SM 32:2;O2

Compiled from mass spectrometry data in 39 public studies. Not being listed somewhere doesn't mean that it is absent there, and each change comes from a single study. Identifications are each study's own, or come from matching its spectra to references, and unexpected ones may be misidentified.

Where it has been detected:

blood plasma (Homo sapiens) [8 studies]
blood plasma (Mus musculus) [5 studies]
blood serum (Homo sapiens) [4 studies]
liver (Mus musculus) [2 studies]
follicular fluid (Bos taurus) [1 study]
duodenum (Canis lupus familiaris) [1 study]
ileum (Canis lupus familiaris) [1 study]
Angus cells (Canis lupus familiaris) [1 study]
Bliley cells (Canis lupus familiaris) [1 study]
CML6M cells (Canis lupus familiaris) [1 study]
CMT12 cells (Canis lupus familiaris) [1 study]
CTAC cells (Canis lupus familiaris) [1 study]
D17 cells (Canis lupus familiaris) [1 study]
DH82 cells (Canis lupus familiaris) [1 study]
OS24 cells (Canis lupus familiaris) [1 study]
OSA8 cells (Canis lupus familiaris) [1 study]
SB cells (Canis lupus familiaris) [1 study]
Tyler1 cells (Canis lupus familiaris) [1 study]
Tyler2 cells (Canis lupus familiaris) [1 study]
HEK293 cells (Homo sapiens) [1 study]
urine (Homo sapiens) [1 study]
K562 cells (Homo sapiens) [1 study]
subcutaneous adipose tissue (Homo sapiens) [1 study]
visceral adipose tissue (Homo sapiens) [1 study]
liver (Homo sapiens) [1 study]
HCT116 cells (Homo sapiens) [1 study]
superior frontal grey matter (Homo sapiens) [1 study]
superior frontal white matter (Homo sapiens) [1 study]
superior parietal grey matter (Homo sapiens) [1 study]
superior parietal white matter (Homo sapiens) [1 study]
A375 cells (Homo sapiens) [1 study]
aortic valve (Homo sapiens) [1 study]
MIA PaCa-2 cells (Homo sapiens) [1 study]
gastric antrum (Mus musculus) [1 study]
gastric corpus (Mus musculus) [1 study]
ear skin (Mus musculus) [1 study]
heart (Mus musculus) [1 study]
lung (Mus musculus) [1 study]
bone marrow-derived macrophages (Mus musculus) [1 study]
blood serum (Rattus norvegicus) [1 study]
hippocampus (Rattus norvegicus) [1 study]
kidney (Rattus norvegicus) [1 study]
lung (Rattus norvegicus) [1 study]
cultured cells (Trypanosoma brucei brucei) [1 study]

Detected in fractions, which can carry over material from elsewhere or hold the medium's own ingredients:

blood plasma, HDL (Homo sapiens) [1 study]
gastric antrum, isolated glands (Mus musculus) [1 study]
gastric corpus, isolated glands (Mus musculus) [1 study]

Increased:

fibrotic vs mildly diseased section, in tricuspid aortic valve tissue from female patients with fibro-calcific aortic valve disease: 3.4x (n=6)
calcific vs mildly diseased section, in tricuspid aortic valve tissue from female patients with fibro-calcific aortic valve disease: 4.4x (n=6)
calcific vs mildly diseased section, in tricuspid aortic valve tissue from male patients with fibro-calcific aortic valve disease: 2.2x (n=8)
calcific vs mildly diseased section, in bicuspid aortic valve tissue from female patients with fibro-calcific aortic valve disease: 3.5x (n=4)
calcific vs mildly diseased section, in bicuspid aortic valve tissue from male patients with fibro-calcific aortic valve disease: 2.2x (n=4)
lauric acid-rich diet vs normal chow, both with vehicle, in plasma of female mice with experimental autoimmune encephalomyelitis: 6.9x (n=9)
outer layer of 3D spheroid vs 2D monolayer, in human HCT 116 colon carcinoma cells: 1.9x (n=4)
myriocin vs no myriocin, both on trans unsaturated high-fat diet, in liver of Ldlr-/- mice fed a high-fat diet: 2.1x (n=9)
trans vs cis unsaturated high-fat diet, in liver of Ldlr-/- mice fed a high-fat diet: 2x (n=9)

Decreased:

LPS plus IFNγ vs untreated, in bone marrow-derived macrophages from mice: 2.5x (n=4)
MMV688279 (0.5 µM, 5 h) vs DMSO, in cultured bloodstream-form Trypanosoma brucei brucei strain 427 cells: 2x (n=4)
MMV688776 (0.5 µM, 5 h) vs DMSO, in cultured bloodstream-form Trypanosoma brucei brucei strain 427 cells: 3.3x (n=3)
MMV688796 (0.5 µM, 5 h) vs DMSO, in cultured bloodstream-form Trypanosoma brucei brucei strain 427 cells: 2.8x (n=3)
MMV688797 (0.5 µM, 5 h) vs DMSO, in cultured bloodstream-form Trypanosoma brucei brucei strain 427 cells: 2.8x (n=4)
MMV688958 (0.5 µM, 5 h) vs DMSO, in cultured bloodstream-form Trypanosoma brucei brucei strain 427 cells: 2.9x (n=4)
elaidate-d17 vs ethanol vehicle, in spent culture medium of human Huh7 cells grown in delipidated medium: 1.6x (n=3)